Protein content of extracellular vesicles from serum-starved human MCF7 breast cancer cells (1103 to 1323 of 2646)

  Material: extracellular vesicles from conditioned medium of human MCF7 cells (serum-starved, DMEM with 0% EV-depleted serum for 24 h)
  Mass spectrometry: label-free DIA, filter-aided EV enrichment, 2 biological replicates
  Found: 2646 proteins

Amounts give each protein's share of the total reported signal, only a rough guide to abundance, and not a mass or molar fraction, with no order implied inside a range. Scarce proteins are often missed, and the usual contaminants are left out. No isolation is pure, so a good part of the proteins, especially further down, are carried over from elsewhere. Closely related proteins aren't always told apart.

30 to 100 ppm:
  ABHD11, sn-1-specific diacylglycerol lipase ABHD11 [annotated in: mitochondrion]
  ADISSP, Adipose-secreted signaling protein [annotated in: secreted]
  ADSS2, Adenylosuccinate synthetase isozyme 2 [annotated in: cytoplasm and mitochondrion]
  AK1, Adenylate kinase isoenzyme 1 [annotated in: cytoplasm]
  AKT1, RAC-alpha serine/threonine-protein kinase [annotated in: cytoplasm and nucleus]
  ALDH7A1, Alpha-aminoadipic semialdehyde dehydrogenase [annotated in: cytoplasm and cytosol]
  ANK3, Ankyrin-3 [annotated in: cytoplasm and cytoskeleton]
  ANXA7, Annexin A7
  APMAP, Adipocyte plasma membrane-associated protein [annotated in: membrane]
  APPL1, DCC-interacting protein 13-alpha [annotated in: early endosome membrane and nucleus]
  ARF6, ADP-ribosylation factor 6 [annotated in: cytoplasm and cytosol]
  ARHGEF16, Rho guanine nucleotide exchange factor 16 [annotated in: cytoplasm]
  ASPSCR1, Tether containing UBX domain for GLUT4 [annotated in: endomembrane system and endoplasmic reticulum]
  BCAP31, B-cell receptor-associated protein 31 [annotated in: endoplasmic reticulum]
  BPNT1, 3'(2'),5'-bisphosphate nucleotidase 1
  BPTF, Nucleosome-remodeling factor subunit BPTF [annotated in: cytoplasm and nucleus]
  C1QBP, Complement component 1 Q subcomponent-binding protein, mitochondrial [annotated in: mitochondrion and nucleus]
  CAPNS1, Calpain small subunit 1 [annotated in: cytoplasm and cell membrane]
  CARS1, Cysteine--tRNA ligase, cytoplasmic [annotated in: cytoplasm]
  CASK, Peripheral plasma membrane protein CASK [annotated in: nucleus and cytoplasm]
  CBS, Cystathionine beta-synthase [annotated in: cytoplasm and nucleus]
  CBX3, Chromobox protein homolog 3 [annotated in: nucleus]
  CCDC124, Coiled-coil domain-containing protein 124 [annotated in: cytoplasm and cytoskeleton]
  CDK11B/CDK11A, Cyclin-dependent kinase 11B [annotated in: cytoplasm and nucleus]
  CDK4, Cyclin-dependent kinase 4 [annotated in: cytoplasm and nucleus]
  CFB, Complement factor B [annotated in: secreted and cell surface]
  CHMP2A, Charged multivesicular body protein 2a [annotated in: late endosome membrane and nucleus]
  CHMP2B, Charged multivesicular body protein 2b [annotated in: cytoplasm and cytosol]
  CHMP3, Charged multivesicular body protein 3 [annotated in: cytoplasm and cytosol]
  CLTB, Clathrin light chain B [annotated in: cytoplasmic vesicle membrane and membrane]
  CMAS, N-acylneuraminate cytidylyltransferase [annotated in: nucleus]
  CMBL, Carboxymethylenebutenolidase homolog [annotated in: cytoplasm and cytosol]
  COG1, Conserved oligomeric Golgi complex subunit 1 [annotated in: Golgi]
  COG4, Conserved oligomeric Golgi complex subunit 4 [annotated in: cytoplasm and cytosol]
  COG5, Conserved oligomeric Golgi complex subunit 5 [annotated in: cytoplasm and cytosol]
  COG7, Conserved oligomeric Golgi complex subunit 7 [annotated in: Golgi]
  COL21A1, Collagen alpha-1(XXI) chain [annotated in: secreted and extracellular space]
  COL6A1, Collagen alpha-1(VI) chain [annotated in: secreted and extracellular space]
  COPS6, COP9 signalosome complex subunit 6 [annotated in: nucleus and cytoplasm]
  CORO7, Coronin-7 [annotated in: Golgi and cytoplasmic vesicle]
  CPE, Carboxypeptidase E [annotated in: cytoplasmic vesicle and secretory vesicle]
  CPSF3, Cleavage and polyadenylation specificity factor subunit 3 [annotated in: nucleus]
  CST3, Cystatin-C [annotated in: secreted]
  CST6, Cystatin-M [annotated in: secreted]
  CSTB, Cystatin-B [annotated in: cytoplasm and nucleus]
  CSTF1, Cleavage stimulation factor subunit 1 [annotated in: nucleus]
  CTBP1, C-terminal-binding protein 1 [annotated in: cytoplasm and nucleus]
  CTSA, Lysosomal protective protein [annotated in: lysosome]
  CTSC, Dipeptidyl peptidase 1 [annotated in: lysosome]
  CTSL, Procathepsin L [annotated in: lysosome and apical cell membrane]
  CUL1, Cullin-1
  CUL3, Cullin-3 [annotated in: nucleus and Golgi]
  DBR1, Lariat debranching enzyme [annotated in: nucleus]
  DCPS, m7GpppX diphosphatase [annotated in: cytoplasm and nucleus]
  DCTN2, Dynactin subunit 2 [annotated in: cytoplasm and cytoskeleton]
  DDX21, Nucleolar RNA helicase 2 [annotated in: nucleus and nucleolus]
  DHX16, Pre-mRNA-splicing factor ATP-dependent RNA helicase DHX16 [annotated in: nucleus and nucleoplasm]
  DIS3, Exosome complex exonuclease RRP44 [annotated in: cytoplasm and nucleus]
  DMKN, Dermokine [annotated in: secreted]
  DNM1L, Dynamin-1-like protein [annotated in: cytoplasm and cytosol]
  DPP7, Dipeptidyl peptidase 2 [annotated in: lysosome and cytoplasmic vesicle]
  DTD1, D-aminoacyl-tRNA deacylase 1 [annotated in: nucleus and cytoplasm]
  DYNC1LI2, Cytoplasmic dynein 1 light intermediate chain 2 [annotated in: cytoplasm and cytoskeleton]
  EDC4, Enhancer of mRNA-decapping protein 4 [annotated in: cytoplasm and p-body]
  EDF1, Endothelial differentiation-related factor 1 [annotated in: cytoplasm and nucleus]
  EIF2B3, Translation initiation factor eIF2B subunit gamma [annotated in: cytoplasm and cytosol]
  EIF3K, Eukaryotic translation initiation factor 3 subunit K [annotated in: nucleus and cytoplasm]
  EIF4G2, Eukaryotic translation initiation factor 4 gamma 2
  EIF4H, Eukaryotic translation initiation factor 4H [annotated in: cytoplasm and perinuclear region]
  EIF5, Eukaryotic translation initiation factor 5 [annotated in: cytoplasm]
  EPHA2, Ephrin type-A receptor 2 [annotated in: cell membrane and cell projection]
  EPS8, Epidermal growth factor receptor kinase substrate 8 [annotated in: cytoplasm and cell cortex]
  EXOSC2, Exosome complex component RRP4 [annotated in: cytoplasm and nucleus]
  EXOSC6, Exosome complex component MTR3 [annotated in: cytoplasm and nucleus]
  F11R, Junctional adhesion molecule A [annotated in: cell junction and tight junction]
  FH, Fumarate hydratase, mitochondrial [annotated in: mitochondrion and cytoplasm]
  GBE1, 1,4-alpha-glucan-branching enzyme
  GCLM, Glutamate--cysteine ligase regulatory subunit
  GFUS, GDP-L-fucose synthase
  GLB1, Beta-galactosidase [annotated in: lysosome and cytoplasm]
  GMPPA, Mannose-1-phosphate guanylyltransferase regulatory subunit alpha [annotated in: cytoplasm]
  GORASP2, Golgi reassembly-stacking protein 2 [annotated in: Golgi and endoplasmic reticulum]
  GSTZ1, Maleylacetoacetate isomerase [annotated in: cytoplasm]
  H1-0, Histone H1.0 [annotated in: nucleus and chromosome]
  HSPA2, Heat shock-related 70 kDa protein 2 [annotated in: cytoplasm and cytoskeleton]
  HSPA4L, Heat shock 70 kDa protein 4L [annotated in: cytoplasm and nucleus]
  HSPBP1, Hsp70-binding protein 1
  HUWE1, E3 ubiquitin-protein ligase HUWE1 [annotated in: cytoplasm and nucleus]
  IMPA2, Inositol monophosphatase 2 [annotated in: cytoplasm]
  ITGA2, Integrin alpha-2 [annotated in: membrane]
  ITGB4, Integrin beta-4 [annotated in: cell membrane and cell junction]
  KIFBP, KIF-binding protein [annotated in: cytoplasm and cytoskeleton]
  LMO7, LIM domain only protein 7
  LSG1, Large subunit GTPase 1 homolog [annotated in: cytoplasm and endoplasmic reticulum]
  LUM, Lumican [annotated in: secreted and extracellular space]
  MAN1B1, Endoplasmic reticulum mannosyl-oligosaccharide 1,2-alpha-mannosidase [annotated in: endoplasmic reticulum]
  MAP4, Microtubule-associated protein 4 [annotated in: cytoplasm and cytoskeleton]
  MATN2, Matrilin-2 [annotated in: secreted]
  MLPH, Melanophilin [annotated in: cytoplasm]
  MMP9, Matrix metalloproteinase-9 [annotated in: secreted and extracellular space]
  MPG, DNA-3-methyladenine glycosylase [annotated in: cytoplasm and mitochondrion]
  MRI1, Methylthioribose-1-phosphate isomerase [annotated in: nucleus and cytoplasm]
  MUC1, Mucin-1 [annotated in: apical cell membrane and secreted]
  NAE1, NEDD8-activating enzyme E1 regulatory subunit [annotated in: cell membrane]
  NASP, Nuclear autoantigenic sperm protein [annotated in: cytoplasm and nucleus]
  NCBP2, Nuclear cap-binding protein subunit 2 [annotated in: nucleus and cytoplasm]
  NECTIN2, Nectin-2 [annotated in: cell membrane]
  NEU2, Sialidase-2 [annotated in: cytoplasm and cytosol]
  NFYC, Nuclear transcription factor Y subunit gamma [annotated in: nucleus]
  NHP2, H/ACA ribonucleoprotein complex subunit 2 [annotated in: nucleus and nucleolus]
  NMT1, Glycylpeptide N-tetradecanoyltransferase 1 [annotated in: cytoplasm and cytosol]
  NOLC1, Nucleolar and coiled-body phosphoprotein 1 [annotated in: nucleus and nucleolus]
  NOP58, Nucleolar protein 58 [annotated in: nucleus and nucleolus]
  NPNT, Nephronectin [annotated in: secreted and extracellular space]
  NSFL1C, NSFL1 cofactor p47 [annotated in: nucleus and Golgi]
  NTN4, Netrin-4 [annotated in: secreted and extracellular space]
  NUDT16L1, Tudor-interacting repair regulator protein [annotated in: nucleus]
  NUDT5, ADP-sugar pyrophosphatase [annotated in: nucleus]
  NXF1, Nuclear RNA export factor 1 [annotated in: nucleus and nucleoplasm]
  OGA, Protein O-GlcNAcase [annotated in: nucleus and cytoplasm]
  ORM1, Alpha-1-acid glycoprotein 1 [annotated in: secreted]
  OXSR1, Serine/threonine-protein kinase OSR1 [annotated in: cytoplasm]
  PAF1, RNA polymerase II-associated factor 1 homolog [annotated in: nucleus]
  PAFAH1B2, Platelet-activating factor acetylhydrolase IB subunit alpha2 [annotated in: cytoplasm]
  PAPOLA, Poly(A) polymerase alpha [annotated in: cytoplasm and nucleus]
  PARD6B, Partitioning defective 6 homolog beta [annotated in: cytoplasm and cell membrane]
  PBDC1, Protein PBDC1
  PCYT2, Ethanolamine-phosphate cytidylyltransferase
  PDAP1, 28 kDa heat- and acid-stable phosphoprotein
  PDCD6, Programmed cell death protein 6 [annotated in: endoplasmic reticulum and cytoplasmic vesicle]
  PFDN5, Prefoldin subunit 5 [annotated in: nucleus and cytoplasm]
  PGLS, 6-phosphogluconolactonase [annotated in: cytoplasm]
  PGM2, Phosphopentomutase [annotated in: cytoplasm and cytosol]
  PHPT1, 14 kDa phosphohistidine phosphatase [annotated in: cytoplasm]
  PIP4K2A, Phosphatidylinositol 5-phosphate 4-kinase type-2 alpha [annotated in: cell membrane and nucleus]
  PKP3, Plakophilin-3 [annotated in: nucleus and cell junction]
  PLBD1, Phospholipase B-like 1 [annotated in: lysosome]
  PLCG1, 1-phosphatidylinositol 4,5-bisphosphate phosphodiesterase gamma-1 [annotated in: cell projection and lamellipodium]
  PLTP, Phospholipid transfer protein [annotated in: secreted and nucleus]
  POLR2E, DNA-directed RNA polymerases I, II, and III subunit RPABC1 [annotated in: nucleus and nucleolus]
  POP1, Ribonucleases P/MRP protein subunit POP1 [annotated in: nucleus and nucleolus]
  POSTN, Periostin [annotated in: Golgi and secreted]
  PPAT, Amidophosphoribosyltransferase
  PPL, Periplakin [annotated in: cell junction and desmosome]
  PPM1G, Protein phosphatase 1G [annotated in: cytoplasm and membrane]
  PPME1, Protein phosphatase methylesterase 1
  PPP1R7, Protein phosphatase 1 regulatory subunit 7 [annotated in: nucleus]
  PPP2R5D, Serine/threonine-protein phosphatase 2A 56 kDa regulatory subunit delta isoform [annotated in: cytoplasm and nucleus]
  PPP4C, Serine/threonine-protein phosphatase 4 catalytic subunit [annotated in: cytoplasm and nucleus]
  PPP4R3A, Serine/threonine-protein phosphatase 4 regulatory subunit 3A [annotated in: cytoplasm and cytoskeleton]
  PPT1, Palmitoyl-protein thioesterase 1 [annotated in: lysosome and secreted]
  PRDX3, Thioredoxin-dependent peroxide reductase, mitochondrial [annotated in: mitochondrion and cytoplasm]
  PSMB2, Proteasome subunit beta type-2 [annotated in: cytoplasm and nucleus]
  PSMB5, Proteasome subunit beta type-5 [annotated in: cytoplasm and nucleus]
  PSMB7, Proteasome subunit beta type-7 [annotated in: cytoplasm and nucleus]
  PTGES3, Prostaglandin E synthase 3 [annotated in: cytoplasm]
  PTK2, Focal adhesion kinase 1 [annotated in: cell junction and focal adhesion]
  PTPN11, Tyrosine-protein phosphatase non-receptor type 11 [annotated in: cytoplasm and nucleus]
  PURB, Transcriptional regulator protein Pur-beta [annotated in: nucleus]
  QNG1, Queuosine 5'-phosphate N-glycosylase/hydrolase
  RAB5B, Ras-related protein Rab-5B [annotated in: cell membrane and early endosome membrane]
  RAB5C, Ras-related protein Rab-5C [annotated in: cell membrane and early endosome membrane]
  RABGAP1, Rab GTPase-activating protein 1 [annotated in: cytoplasm and cytosol]
  RBM14, RNA-binding protein 14 [annotated in: nucleus and nucleolus]
  RBM25, RNA-binding protein 25 [annotated in: nucleus and cytoplasm]
  RPS21, Small ribosomal subunit protein eS21 [annotated in: cytoplasm and cytosol]
  RPS29, Small ribosomal subunit protein uS14 [annotated in: cytoplasm and cytosol]
  RPS6KA3, Ribosomal protein S6 kinase alpha-3 [annotated in: nucleus and cytoplasm]
  RRM1, Ribonucleoside-diphosphate reductase large subunit [annotated in: cytoplasm]
  RRM2, Ribonucleoside-diphosphate reductase subunit M2 [annotated in: cytoplasm and nucleus]
  RRP9, U3 small nucleolar RNA-interacting protein 2 [annotated in: nucleus and nucleolus]
  RTF1, RNA polymerase-associated protein RTF1 homolog [annotated in: nucleus and nucleoplasm]
  SAE1, SUMO-activating enzyme subunit 1 [annotated in: nucleus]
  SAR1A, Small COPII coat GTPase SAR1A [annotated in: endoplasmic reticulum and Golgi]
  SEC24A, Protein transport protein Sec24A [annotated in: cytoplasmic vesicle and copii-coated vesicle membrane]
  SEMA4B, Semaphorin-4B [annotated in: membrane]
  SEMG2, Semenogelin-2 [annotated in: secreted]
  SERPINA5, Plasma serine protease inhibitor [annotated in: secreted and extracellular space]
  SERPINB7, Serpin B7 [annotated in: cytoplasm]
  SERPING1, Plasma protease C1 inhibitor [annotated in: secreted]
  SF1, Splicing factor 1 [annotated in: nucleus]
  SIN3A, Paired amphipathic helix protein Sin3a [annotated in: nucleus and nucleolus]
  SLC38A1, Sodium-coupled neutral amino acid symporter 1 [annotated in: cell membrane]
  SLIRP, SRA stem-loop-interacting RNA-binding protein, mitochondrial [annotated in: mitochondrion and nucleus]
  SMC3, Structural maintenance of chromosomes protein 3 [annotated in: nucleus and chromosome]
  SNRNP27, U4/U6.U5 small nuclear ribonucleoprotein 27 kDa protein [annotated in: nucleus]
  SNRNP40, U5 small nuclear ribonucleoprotein 40 kDa protein [annotated in: nucleus]
  SPR, Sepiapterin reductase [annotated in: cytoplasm]
  SQSTM1, Sequestosome-1 [annotated in: cytoplasmic vesicle and autophagosome]
  SRSF11, Serine/arginine-rich splicing factor 11 [annotated in: nucleus]
  SSH3, Protein phosphatase Slingshot homolog 3 [annotated in: cytoplasm and cytoskeleton]
  STAU1, Double-stranded RNA-binding protein Staufen homolog 1 [annotated in: cytoplasm and rough endoplasmic reticulum]
  STS, Steryl-sulfatase [annotated in: cytoplasmic vesicle and secretory vesicle]
  STXBP2, Syntaxin-binding protein 2
  STXBP3, Syntaxin-binding protein 3 [annotated in: cytoplasm and cytosol]
  TBCC, Tubulin-specific chaperone C [annotated in: cytoplasm]
  TJP3, Tight junction protein ZO-3 [annotated in: cell membrane and cell junction]
  TMED10, Transmembrane emp24 domain-containing protein 10 [annotated in: endoplasmic reticulum and Golgi]
  TNPO1, Transportin-1 [annotated in: cytoplasm and nucleus]
  TRAPPC3, Trafficking protein particle complex subunit 3 [annotated in: Golgi and endoplasmic reticulum]
  TRIM33, E3 ubiquitin-protein ligase TRIM33 [annotated in: nucleus]
  TRIP13, Pachytene checkpoint protein 2 homolog
  TSPAN13, Tetraspanin-13 [annotated in: membrane]
  TUBB2A, Tubulin beta-2A chain [annotated in: cytoplasm and cytoskeleton]
  TUBB3, Tubulin beta-3 chain [annotated in: cytoplasm and cytoskeleton]
  TXNDC5, Thioredoxin domain-containing protein 5 [annotated in: endoplasmic reticulum]
  UBE2M, NEDD8-conjugating enzyme Ubc12
  UBE2S, Ubiquitin-conjugating enzyme E2 S
  UBE4A, Ubiquitin conjugation factor E4 A [annotated in: cytoplasm]
  UBR4, E3 ubiquitin-protein ligase UBR4 [annotated in: cytoplasm and cytoskeleton]
  UFD1, Ubiquitin recognition factor in ER-associated degradation protein 1 [annotated in: nucleus and cytoplasm]
  UXS1, UDP-glucuronic acid decarboxylase 1 [annotated in: Golgi]
  VPS11, Vacuolar protein sorting-associated protein 11 homolog [annotated in: endosome and late endosome membrane]
  WTAP, Pre-mRNA-splicing regulator WTAP [annotated in: nucleus and nucleoplasm]
  XPNPEP1, Xaa-Pro aminopeptidase 1 [annotated in: cytoplasm and cytosol]
  XPO5, Exportin-5 [annotated in: nucleus and cytoplasm]
  XPO7, Exportin-7 [annotated in: cytoplasm and nucleus]
  XRCC1, DNA repair protein XRCC1 [annotated in: nucleus and chromosome]
  XRN2, 5'-3' exoribonuclease 2 [annotated in: nucleus and nucleolus]
  YOD1, Ubiquitin thioesterase OTU1 [annotated in: cytoplasm]
  ZYX, Zyxin [annotated in: cytoplasm and cytoskeleton]